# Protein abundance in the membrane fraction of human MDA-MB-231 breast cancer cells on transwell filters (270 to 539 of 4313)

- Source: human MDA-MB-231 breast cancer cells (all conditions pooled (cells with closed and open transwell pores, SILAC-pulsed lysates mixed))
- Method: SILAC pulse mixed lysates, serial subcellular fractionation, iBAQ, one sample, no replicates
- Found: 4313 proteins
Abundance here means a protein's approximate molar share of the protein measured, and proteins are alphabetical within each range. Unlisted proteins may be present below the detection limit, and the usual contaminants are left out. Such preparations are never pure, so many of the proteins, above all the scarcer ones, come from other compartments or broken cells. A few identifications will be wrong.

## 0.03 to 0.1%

| Symbol | Accession | Description |
| --- | --- | --- |
| ABRACL | Q9P1F3 | Costars family protein ABRACL |
| ACOT9 | Q9Y305 | Acyl-coenzyme A thioesterase 9, mitochondrial |
| AHNAK | Q09666 | Neuroblast differentiation-associated protein AHNAK |
| AIFM1 | O95831 | Apoptosis-inducing factor 1, mitochondrial |
| ALCAM | Q13740 | CD166 antigen |
| ALDH1B1 | P30837 | Aldehyde dehydrogenase X, mitochondrial |
| ALDH2 | P05091 | Aldehyde dehydrogenase, mitochondrial |
| ALDH9A1 | P49189 | 4-trimethylaminobutyraldehyde dehydrogenase |
| ALDOA | P04075 | Fructose-bisphosphate aldolase A |
| ALYREF | Q86V81 | THO complex subunit 4 |
| ANXA11 | P50995 | Annexin A11 |
| ANXA3 | P12429 | Annexin A3 |
| APOO | Q9BUR5 | MICOS complex subunit MIC26 |
| ARCN1 | P48444 | Coatomer subunit delta |
| ARL8B | Q9NVJ2 | ADP-ribosylation factor-like protein 8B |
| ATP5PD | O75947 | ATP synthase peripheral stalk subunit d, mitochondrial |
| ATP5PO | P48047 | ATP synthase peripheral stalk subunit OSCP, mitochondrial |
| BAG2 | O95816 | BAG family molecular chaperone regulator 2 |
| BAX | Q07812 | Apoptosis regulator BAX |
| BID | P55957 | BH3-interacting domain death agonist |
| BOLA2 | Q9H3K6 | BolA-like protein 2 |
| BST2 | Q10589 | Bone marrow stromal antigen 2 |
| CACYBP | Q9HB71 | Calcyclin-binding protein |
| CAT | P04040 | Catalase |
| CCDC124 | Q96CT7 | Coiled-coil domain-containing protein 124 |
| CCT7 | Q99832 | T-complex protein 1 subunit eta |
| CCT8 | P50990 | T-complex protein 1 subunit theta |
| CD151 | P48509 | CD151 antigen |
| CDC37 | Q16543 | Hsp90 co-chaperone Cdc37 |
| CHCHD3 | Q9NX63 | MICOS complex subunit MIC19 |
| CHMP4B | Q9H444 | Charged multivesicular body protein 4b |
| CIAO2B | Q9Y3D0 | Cytosolic iron-sulfur assembly component 2B |
| CLIC1 | O00299 | Chloride intracellular channel protein 1 |
| CLPP | Q16740 | ATP-dependent Clp protease proteolytic subunit, mitochondrial |
| CLPTM1 | O96005 | Putative lipid scramblase CLPTM1 |
| CLTC | Q00610 | Clathrin heavy chain 1 |
| CMTM7 | Q96FZ5 | CKLF-like MARVEL transmembrane domain-containing protein 7 |
| CNBP | P62633 | CCHC-type zinc finger nucleic acid binding protein |
| CNPY2 | Q9Y2B0 | Protein canopy homolog 2 |
| CNPY3 | Q9BT09 | Protein canopy homolog 3 |
| COA6 | Q5JTJ3 | Cytochrome c oxidase assembly factor 6 homolog |
| COMT | P21964 | Catechol O-methyltransferase |
| COQ6 | Q9Y2Z9 | Ubiquinone biosynthesis monooxygenase COQ6, mitochondrial |
| COX5A | P20674 | Cytochrome c oxidase subunit 5A, mitochondrial |
| COX6B1 | P14854 | Cytochrome c oxidase subunit 6B1 |
| COX6C | P09669 | Cytochrome c oxidase subunit 6C |
| CS | O75390 | Citrate synthase, mitochondrial |
| CSRP1 | P21291 | Cysteine and glycine-rich protein 1 |
| CST3 | P01034 | Cystatin-C |
| CYB5A | P00167 | Cytochrome b5 |
| CYB5R3 | P00387 | NADH-cytochrome b5 reductase 3 |
| DDX39B | Q13838 | Spliceosome RNA helicase DDX39B |
| DERL2 | Q9GZP9 | Derlin-2 |
| DHCR7 | Q9UBM7 | 7-dehydrocholesterol reductase |
| DLAT | P10515 | Dihydrolipoyllysine-residue acetyltransferase component of pyruvate dehydrogenase complex, mitochondrial |
| DPM3 | Q9P2X0 | Dolichol-phosphate mannosyltransferase subunit 3 |
| DPY30 | Q9C005 | Protein dpy-30 homolog |
| DPYSL2 | Q16555 | Dihydropyrimidinase-related protein 2 |
| DTYMK | P23919 | Thymidylate kinase |
| ECHS1 | P30084 | Enoyl-CoA hydratase, mitochondrial |
| ECI1 | P42126 | Enoyl-CoA delta isomerase 1, mitochondrial |
| EEF1B2 | P24534 | Elongation factor 1-beta |
| EEF1G | P26641 | Elongation factor 1-gamma |
| EFHD2 | Q96C19 | EF-hand domain-containing protein D2 |
| EIF2S1 | P05198 | Eukaryotic translation initiation factor 2 subunit 1 |
| EIF3H | O15372 | Eukaryotic translation initiation factor 3 subunit H |
| EIF3I | Q13347 | Eukaryotic translation initiation factor 3 subunit I |
| EMC6 | Q9BV81 | ER membrane protein complex subunit 6 |
| ENDOD1 | O94919 | Endonuclease domain-containing 1 protein |
| ERH | P84090 | Enhancer of rudimentary homolog |
| ERO1A | Q96HE7 | ERO1-like protein alpha |
| ESYT2 | A0FGR8 | Extended synaptotagmin-2 |
| EXOSC3 | Q9NQT5 | Exosome complex component RRP40 |
| EZR | P15311 | Ezrin |
| FABP5 | Q01469 | Fatty acid-binding protein 5 |
| FAF2 | Q96CS3 | FAS-associated factor 2 |
| FAM3C | Q92520 | Protein FAM3C |
| FKBP8 | Q14318 | Peptidyl-prolyl cis-trans isomerase FKBP8 |
| FLNA | P21333 | Filamin-A |
| FLNB | O75369 | Filamin-B |
| GPD2 | P43304 | Glycerol-3-phosphate dehydrogenase, mitochondrial |
| GRPEL1 | Q9HAV7 | GrpE protein homolog 1, mitochondrial |
| GRSF1 | Q12849 | G-rich sequence factor 1 |
| H1-2 | P16403 | Histone H1.2 |
| HADHA | P40939 | Trifunctional enzyme subunit alpha, mitochondrial |
| HCCS | P53701 | Holocytochrome c-type synthase |
| HDGF | P51858 | Hepatoma-derived growth factor |
| HK2 | P52789 | Hexokinase-2 |
| HLA-B | P01889 | HLA class I histocompatibility antigen, B alpha chain |
| HLA-C | P10321 | HLA class I histocompatibility antigen, C alpha chain |
| HM13 | Q8TCT9 | Signal peptide peptidase |
| HMOX2 | P30519 | Heme oxygenase 2 |
| HNRNPA1 | P09651 | Heterogeneous nuclear ribonucleoprotein A1 |
| HNRNPA2B1 | P22626 | Heterogeneous nuclear ribonucleoproteins A2/B1 |
| HNRNPC | P07910 | Heterogeneous nuclear ribonucleoproteins C1/C2 |
| HNRNPD | Q14103 | Heterogeneous nuclear ribonucleoprotein D0 |
| HNRNPF | P52597 | Heterogeneous nuclear ribonucleoprotein F |
| HNRNPH1 | P31943 | Heterogeneous nuclear ribonucleoprotein H |
| HNRNPU | Q00839 | Heterogeneous nuclear ribonucleoprotein U |
| HNRNPUL1 | Q9BUJ2 | Heterogeneous nuclear ribonucleoprotein U-like protein 1 |
| HSP90AA1 | P07900 | Heat shock protein HSP 90-alpha |
| HSPA1A | H0YG33 | Heat shock 70 kDa protein 1A |
| HYOU1 | Q9Y4L1 | Hypoxia up-regulated protein 1 |
| IARS2 | Q9NSE4 | Isoleucine--tRNA ligase, mitochondrial |
| IDH3A | P50213 | Isocitrate dehydrogenase [NAD] subunit alpha, mitochondrial |
| IKBIP | Q70UQ0 | Inhibitor of nuclear factor kappa-B kinase-interacting protein |
| ITGB4 | P16144 | Integrin beta-4 |
| JAGN1 | Q8N5M9 | Protein jagunal homolog 1 |
| JPT1 | Q9UK76 | Jupiter microtubule associated homolog 1 |
| KRT7 | P08729 | Keratin, type II cytoskeletal 7 |
| KTN1 | Q86UP2 | Kinectin |
| LAMP1 | P11279 | Lysosome-associated membrane glycoprotein 1 |
| LMNA | P02545 | Prelamin-A/C |
| LONP1 | P36776 | Lon protease homolog, mitochondrial |
| LRPPRC | P42704 | Leucine-rich PPR motif-containing protein, mitochondrial |
| LSM2 | Q9Y333 | U6 snRNA-associated Sm-like protein LSm2 |
| LUC7L2/FMC1 | Q9Y383 | Putative RNA-binding protein Luc7-like 2 |
| MARCKSL1 | P49006 | MARCKS-related protein |
| MICOS10 | Q5TGZ0 | MICOS complex subunit MIC10 |
| MLEC | Q14165 | Malectin |
| MRPL14 | Q6P1L8 | Large ribosomal subunit protein uL14m |
| MRPL18 | Q9H0U6 | Large ribosomal subunit protein uL18m |
| MRPL2 | Q5T653 | Large ribosomal subunit protein uL2m |
| MRPL39 | Q9NYK5 | Large ribosomal subunit protein mL39 |
| MRPS28 | Q9Y2Q9 | Small ribosomal subunit protein bS1m |
| MT2A | P02795 | Metallothionein-2 |
| MTCH2 | Q9Y6C9 | Mitochondrial carrier homolog 2 |
| MTFR1L | Q9H019 | Mitochondrial fission regulator 1-like |
| MXRA7 | P84157 | Matrix-remodeling-associated protein 7 |
| MYL12A/MYL12B | P19105 | Myosin regulatory light chain 12A |
| NDUFA2 | O43678 | NADH dehydrogenase [ubiquinone] 1 alpha subcomplex subunit 2 |
| NDUFS3 | O75489 | NADH dehydrogenase [ubiquinone] iron-sulfur protein 3, mitochondrial |
| NDUFS6 | O75380 | NADH dehydrogenase [ubiquinone] iron-sulfur protein 6, mitochondrial |
| NNT | Q13423 | NAD(P) transhydrogenase, mitochondrial |
| NRAS | P01111 | GTPase NRas |
| NSDHL | Q15738 | Sterol-4-alpha-carboxylate 3-dehydrogenase, decarboxylating |
| NSF | P46459 | Vesicle-fusing ATPase |
| NSFL1C | Q9UNZ2 | NSFL1 cofactor p47 |
| NUCB1 | Q02818 | Nucleobindin-1 |
| OCIAD1 | Q9NX40 | OCIA domain-containing protein 1 |
| OGDH | Q02218 | 2-oxoglutarate dehydrogenase complex component E1 |
| P3H1 | Q32P28 | Prolyl 3-hydroxylase 1 |
| P4HA1 | P13674 | Prolyl 4-hydroxylase subunit alpha-1 |
| PA2G4 | Q9UQ80 | Proliferation-associated protein 2G4 |
| PABPC1 | P11940 | Polyadenylate-binding protein 1 |
| PAICS | P22234 | Bifunctional phosphoribosylaminoimidazole carboxylase/phosphoribosylaminoimidazole succinocarboxamide synthetase |
| PAK2 | Q13177 | Serine/threonine-protein kinase PAK 2 |
| PARK7 | Q99497 | Parkinson disease protein 7 |
| PCMT1 | P22061 | Protein-L-isoaspartate(D-aspartate) O-methyltransferase |
| PDLIM1 | O00151 | PDZ and LIM domain protein 1 |
| PEBP1 | P30086 | Phosphatidylethanolamine-binding protein 1 |
| PFDN1 | O60925 | Prefoldin subunit 1 |
| PGAM1 | P18669 | Phosphoglycerate mutase 1 |
| PGAM5 | Q96HS1 | Serine/threonine-protein phosphatase PGAM5, mitochondrial |
| PGRMC1 | O00264 | Membrane-associated progesterone receptor component 1 |
| PGRMC2 | O15173 | Membrane-associated progesterone receptor component 2 |
| PLEC | Q15149 | Plectin |
| PMPCB | O75439 | Mitochondrial-processing peptidase subunit beta |
| PPIF | P30405 | Peptidyl-prolyl cis-trans isomerase F, mitochondrial |
| PPP1R14B | Q96C90 | Protein phosphatase 1 regulatory subunit 14B |
| PRNP | P04156 | Major prion protein |
| PSMA2 | P25787 | Proteasome subunit alpha type-2 |
| PSMA4 | P25789 | Proteasome subunit alpha type-4 |
| PSMA5 | P28066 | Proteasome subunit alpha type-5 |
| PSMB2 | P49721 | Proteasome subunit beta type-2 |
| PSMB5 | P28074 | Proteasome subunit beta type-5 |
| PSMB6 | P28072 | Proteasome subunit beta type-6 |
| PSMC2 | P35998 | 26S proteasome regulatory subunit 7 |
| PSMD4 | P55036 | 26S proteasome non-ATPase regulatory subunit 4 |
| PSMD7 | P51665 | 26S proteasome non-ATPase regulatory subunit 7 |
| PSME3 | P61289 | Proteasome activator complex subunit 3 |
| PTMS | P20962 | Parathymosin |
| PTPN1 | P18031 | Tyrosine-protein phosphatase non-receptor type 1 |
| RAB10 | P61026 | Ras-related protein Rab-10 |
| RAB18 | Q9NP72 | Ras-related protein Rab-18 |
| RAB1B | Q9H0U4 | Ras-related protein Rab-1B |
| RAB21 | Q9UL25 | Ras-related protein Rab-21 |
| RAB2A | P61019 | Ras-related protein Rab-2A |
| RAB5C | P51148 | Ras-related protein Rab-5C |
| RAB7A | P51149 | Ras-related protein Rab-7a |
| RAC2 | P15153 | Ras-related C3 botulinum toxin substrate 2 |
| RALB | P11234 | Ras-related protein Ral-B |
| RAP1B/RAP1BL | P61224 | Ras-related protein Rap-1b |
| RBBP7 | Q16576 | Histone-binding protein RBBP7 |
| RCN1 | Q15293 | Reticulocalbin-1 |
| RDH11 | Q8TC12 | Retinol dehydrogenase 11 |
| REEP5 | Q00765 | Receptor expression-enhancing protein 5 |
| RHOA | P61586 | Transforming protein RhoA |
| RHOC | P08134 | Rho-related GTP-binding protein RhoC |
| RHOG | P84095 | Rho-related GTP-binding protein RhoG |
| RNF5 | Q99942 | E3 ubiquitin-protein ligase RNF5 |
| RNH1 | P13489 | Ribonuclease inhibitor |
| RPL10A | P62906 | Large ribosomal subunit protein uL1 |
| RPL14 | P50914 | Large ribosomal subunit protein eL14 |
| RPL17 | P18621 | Large ribosomal subunit protein uL22 |
| RPL18A | Q02543 | Large ribosomal subunit protein eL20 |
| RPL23 | P62829 | Large ribosomal subunit protein uL14 |
| RPL26 | P61254 | Large ribosomal subunit protein uL24 |
| RPL28 | P46779 | Large ribosomal subunit protein eL28 |
| RPL37A | P61513 | Large ribosomal subunit protein eL43 |
| RPLP0/RPLP0P6 | P05388 | Large ribosomal subunit protein uL10 |
| RPN2 | P04844 | Dolichyl-diphosphooligosaccharide--protein glycosyltransferase subunit 2 |
| RPS12 | P25398 | Small ribosomal subunit protein eS12 |
| RPS16 | P62249 | Small ribosomal subunit protein uS9 |
| RPS17 | P08708 | Small ribosomal subunit protein eS17 |
| RPS2 | P15880 | Small ribosomal subunit protein uS5 |
| RPS23 | P62266 | Small ribosomal subunit protein uS12 |
| RPS27L | Q71UM5 | Ribosomal protein eS27-like |
| RPS3 | P23396 | Small ribosomal subunit protein uS3 |
| RPS3A | P61247 | Small ribosomal subunit protein eS1 |
| RPS5 | P46782 | Small ribosomal subunit protein uS7 |
| RTN3 | O95197 | Reticulon-3 |
| RTN4 | Q9NQC3 | Reticulon-4 |
| RUVBL1 | Q9Y265 | RuvB-like 1 |
| RUVBL2 | Q9Y230 | RuvB-like 2 |
| S100A11 | P31949 | Protein S100-A11 |
| SEC61B | P60468 | Protein transport protein Sec61 subunit beta |
| SET | Q01105 | Protein SET |
| SFXN1 | Q9H9B4 | Sideroflexin-1 |
| SFXN3 | Q9BWM7 | Sideroflexin-3 |
| SLC25A11 | Q02978 | Mitochondrial 2-oxoglutarate/malate carrier protein |
| SLC25A6 | P12236 | ADP/ATP translocase 3 |
| SLC39A7 | Q92504 | Zinc transporter SLC39A7 |
| SLC3A2 | P08195 | Amino acid transporter heavy chain SLC3A2 |
| SNAP23 | O00161 | Synaptosomal-associated protein 23 |
| SNRPG/SNRPGP15 | P62308 | Small nuclear ribonucleoprotein G |
| SOD1 | P00441 | Superoxide dismutase [Cu-Zn] |
| SPTLC1 | O15269 | Serine palmitoyltransferase 1 |
| SQSTM1 | Q13501 | Sequestosome-1 |
| SRPRB | Q9Y5M8 | Signal recognition particle receptor subunit beta |
| SRSF2 | Q01130 | Serine/arginine-rich splicing factor 2 |
| STIP1 | P31948 | Stress-induced-phosphoprotein 1 |
| SUCLG1 | P53597 | Succinate--CoA ligase [ADP/GDP-forming] subunit alpha, mitochondrial |
| SUCLG2 | Q96I99 | Succinate--CoA ligase [GDP-forming] subunit beta, mitochondrial |
| SUGT1 | Q9Y2Z0 | Protein SGT1 homolog |
| SYNGR2 | O43760 | Synaptogyrin-2 |
| TACSTD2 | P09758 | Tumor-associated calcium signal transducer 2 |
| TAGLN2 | P37802 | Transgelin-2 |
| TALDO1 | P37837 | Transaldolase |
| TAPBP | O15533 | Tapasin |
| TFRC | P02786 | Transferrin receptor protein 1 |
| TIMM10 | P62072 | Mitochondrial import inner membrane translocase subunit Tim10 |
| TIMM23B/TIMM23 | Q5SRD1 | Mitochondrial import inner membrane translocase subunit Tim23B |
| TIMM50 | Q3ZCQ8 | Mitochondrial import inner membrane translocase subunit TIM50 |
| TIMM8A | O60220 | Mitochondrial import inner membrane translocase subunit Tim8 A |
| TIMM9 | Q9Y5J7 | Mitochondrial import inner membrane translocase subunit Tim9 |
| TLN1 | Q9Y490 | Talin-1 |
| TMED9 | Q9BVK6 | Transmembrane emp24 domain-containing protein 9 |
| TMEM205 | Q6UW68 | Transmembrane protein 205 |
| TMEM230 | Q96A57 | Transmembrane protein 230 |
| TMEM41B | Q5BJD5 | Transmembrane protein 41B |
| TMUB1 | Q9BVT8 | Transmembrane and ubiquitin-like domain-containing protein 1 |
| TOMM40 | O96008 | Mitochondrial import receptor subunit TOM40 homolog |
| TPD52L2 | O43399 | Tumor protein D54 |
| TPI1 | P60174 | Triosephosphate isomerase |
| TRAP1 | Q12931 | Heat shock protein 75 kDa, mitochondrial |
| TRIM28 | Q13263 | Transcription intermediary factor 1-beta |
| TST | Q16762 | Thiosulfate sulfurtransferase |
| UBA1 | P22314 | Ubiquitin-like modifier-activating enzyme 1 |
| UBE2M | P61081 | NEDD8-conjugating enzyme Ubc12 |
| VAMP2 | P63027 | Vesicle-associated membrane protein 2 |
| VAPA | Q9P0L0 | Vesicle-associated membrane protein-associated protein A |
| VAT1 | Q99536 | Synaptic vesicle membrane protein VAT-1 homolog |
| VCL | P18206 | Vinculin |
| VDAC3 | Q9Y277 | Non-selective voltage-gated ion channel VDAC3 |
| WDR1 | O75083 | WD repeat-containing protein 1 |
| YBX1 | P67809 | Y-box-binding protein 1 |
| YIPF3 | Q9GZM5 | Protein YIPF3 |
| ZYX | Q15942 | Zyxin |

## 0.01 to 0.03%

| Gene name | Protein id | Protein name |
| --- | --- | --- |
| RPS4X | P62701 | Small ribosomal subunit protein eS4, X isoform |